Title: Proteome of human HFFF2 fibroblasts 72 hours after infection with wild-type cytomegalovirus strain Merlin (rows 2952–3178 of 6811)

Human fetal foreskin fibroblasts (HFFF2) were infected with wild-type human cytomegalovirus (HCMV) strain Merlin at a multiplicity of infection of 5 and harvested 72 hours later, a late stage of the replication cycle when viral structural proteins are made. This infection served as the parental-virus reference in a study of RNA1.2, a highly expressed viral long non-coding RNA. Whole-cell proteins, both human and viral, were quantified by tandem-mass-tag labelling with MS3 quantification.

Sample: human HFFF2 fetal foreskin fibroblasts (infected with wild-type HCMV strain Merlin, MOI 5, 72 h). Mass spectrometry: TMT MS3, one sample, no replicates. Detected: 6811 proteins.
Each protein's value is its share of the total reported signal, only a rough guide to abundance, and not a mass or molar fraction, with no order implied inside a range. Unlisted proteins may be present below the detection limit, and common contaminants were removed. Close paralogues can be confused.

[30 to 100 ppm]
Gene,Matched species
AARS2,Homo sapiens
ABCB8,Homo sapiens
ACTR10,Homo sapiens
ADAM17,Homo sapiens
AKT1,Homo sapiens
ALDH16A1,Homo sapiens
APPL1,Homo sapiens
ARFIP2,Homo sapiens
ARGLU1,Homo sapiens
ARHGAP21,Homo sapiens
ARHGEF10,Homo sapiens
ARHGEF40,Homo sapiens
ARID2,Homo sapiens
BAG5,Homo sapiens
BAX,Homo sapiens
BBX,Homo sapiens
BCAR1,Homo sapiens
BCAT2,Homo sapiens
BCCIP,Homo sapiens
BRD2,Homo sapiens
CASK,Homo sapiens
CASP3,Homo sapiens
CASP7,Homo sapiens
CCDC137,Homo sapiens
CCDC86,Homo sapiens
CD63,Homo sapiens
CEP43,Homo sapiens
CGAS,Homo sapiens
CHID1,Homo sapiens
CHMP7,Homo sapiens
CMC1,Homo sapiens
CNPY3,Homo sapiens
COMMD9,Homo sapiens
COPS7A,Homo sapiens
COX7C,Homo sapiens
CTNNAL1,Homo sapiens
CTSC,Homo sapiens
DAB2IP,Homo sapiens
DCTD,Homo sapiens
DDI2,Homo sapiens
DDX52,Homo sapiens
DHCR24,Homo sapiens
DHRS7B,Homo sapiens
DHX37,Homo sapiens
DIABLO,Homo sapiens
DNAJC9,Homo sapiens
DOCK4,Homo sapiens
DOHH,Homo sapiens
DUS3L,Homo sapiens
ECHDC1,Homo sapiens
EHBP1L1,Homo sapiens
EMC4,Homo sapiens
EML1,Homo sapiens
ERAP2,Homo sapiens
ERCC4,Homo sapiens
ERGIC1,Homo sapiens
EXOC3,Homo sapiens
EXOSC7,Homo sapiens
FADS1,Homo sapiens
FAIM,Homo sapiens
FAM107B,Homo sapiens
FAR2,Homo sapiens
FBN2,Homo sapiens
FDFT1,Homo sapiens
FKBP14,Homo sapiens
FLT1,Homo sapiens
GALNT6,Homo sapiens
GATAD2B,Homo sapiens
GGPS1,Homo sapiens
GIGYF1,Homo sapiens
GLRX,Homo sapiens
GNB1L,Homo sapiens
GNPNAT1,Homo sapiens
GOLGA1,Homo sapiens
GOLM1,Homo sapiens
GPR107,Homo sapiens
GPSM1,Homo sapiens
GPX8,Homo sapiens
GRWD1,Homo sapiens
GTF2E2,Homo sapiens
GULP1,Homo sapiens
H1-10,Homo sapiens
HMGN1,Homo sapiens
HPRT1,Homo sapiens
HS1BP3,Homo sapiens
HTRA1,Homo sapiens
IDH3G,Homo sapiens
IMPDH1,Homo sapiens
INTS9,Homo sapiens
IPO11,Homo sapiens
IRAK4,Homo sapiens
ISY1,Homo sapiens
ITM2C,Homo sapiens
KHDRBS3,Homo sapiens
KIF1B,Homo sapiens
KIF2C,Homo sapiens
KIF3A,Homo sapiens
KLHL7,Homo sapiens
LAMA5,Homo sapiens
LEO1,Homo sapiens
LOXL2,Homo sapiens
LRRC8C,Homo sapiens
LZTFL1,Homo sapiens
MAGT1,Homo sapiens
MAN1B1,Homo sapiens
MAP3K7,Homo sapiens
MED12,Homo sapiens
MED27,Homo sapiens
MIER1,Homo sapiens
MPDU1,Homo sapiens
MRPL1,Homo sapiens
MRPL17,Homo sapiens
MRPL43,Homo sapiens
MRPS10,Homo sapiens
MT2A,Homo sapiens
NAA35,Homo sapiens
NAGA,Homo sapiens
NCBP2,Homo sapiens
NCDN,Homo sapiens
NCOA7,Homo sapiens
NDC1,Homo sapiens
NDUFA7,Homo sapiens
NDUFB5,Homo sapiens
NEDD4,Homo sapiens
NFIC,Homo sapiens
NOB1,Homo sapiens
NSA2,Homo sapiens
NTPCR,Homo sapiens
NUP85,Homo sapiens
ORC3,Homo sapiens
OSBPL11,Homo sapiens
OSBPL6,Homo sapiens
OSBPL9,Homo sapiens
OTUD7B,Homo sapiens
PACSIN3,Homo sapiens
PAF1,Homo sapiens
PARD6B,Homo sapiens
PCBD1,Homo sapiens
PDPK1,Homo sapiens
PEX19,Homo sapiens
PGP,Homo sapiens
PGRMC2,Homo sapiens
PHAX,Homo sapiens
PKD2,Homo sapiens
PLCD1,Homo sapiens
PLEKHA2,Homo sapiens
POGZ,Homo sapiens
POLR1E,Homo sapiens
POM121C,Homo sapiens
PPP2R1B,Homo sapiens
PPP4R1,Homo sapiens
PRCP,Homo sapiens
PREPL,Homo sapiens
PSMG1,Homo sapiens
PTPN12,Homo sapiens
PTPN2,Homo sapiens
PTPRK,Homo sapiens
RAB5B,Homo sapiens
RALGAPA1,Homo sapiens
RBM26,Homo sapiens
RBM5,Homo sapiens
RBM6,Homo sapiens
RBM7,Homo sapiens
RCOR3,Homo sapiens
RECK,Homo sapiens
RER1,Homo sapiens
REXO4,Homo sapiens
RIC8A,Homo sapiens
RMND1,Homo sapiens
RNASEH2A,Homo sapiens
RNF123,Homo sapiens
RP2,Homo sapiens
RPTOR,Homo sapiens
RRP7A,Homo sapiens
SAP130,Homo sapiens
SASH1,Homo sapiens
SASS6,Homo sapiens
SCO2,Homo sapiens
SCRIB,Homo sapiens
SDF2,Homo sapiens
SELENBP1,Homo sapiens
SEPTIN11,Homo sapiens
SGTB,Homo sapiens
SH3GLB2,Homo sapiens
SHCBP1,Homo sapiens
SIRPA,Homo sapiens
SKIC2,Homo sapiens
SLC2A1,Homo sapiens
SLC7A6OS,Homo sapiens
SNU13,Homo sapiens
SNX18,Homo sapiens
SOS1,Homo sapiens
SQSTM1,Homo sapiens
SSBP1,Homo sapiens
SSR4,Homo sapiens
STBD1,Homo sapiens
STK39,Homo sapiens
STXBP5,Homo sapiens
SYNJ1,Homo sapiens
TANC2,Homo sapiens
TBC1D4,Homo sapiens
TECPR2,Homo sapiens
TFPI2,Homo sapiens
TGS1,Homo sapiens
TIMM10,Homo sapiens
TIMM23,Homo sapiens
TIMM50,Homo sapiens
TIMM9,Homo sapiens
TNFAIP2,Homo sapiens
TPBG,Homo sapiens
TRAPPC4,Homo sapiens
TTC28,Homo sapiens
UBL5,Homo sapiens
UBXN4,Homo sapiens
UCKL1,Homo sapiens
UFM1,Homo sapiens
UL145,Human cytomegalovirus
UL43,Human cytomegalovirus
UL96,Human cytomegalovirus
UPF3B,Homo sapiens
URI1,Homo sapiens
US9,Human cytomegalovirus
VAT1L,Homo sapiens
VPS51,Homo sapiens
WIZ,Homo sapiens
XRCC1,Homo sapiens
ZNF330,Homo sapiens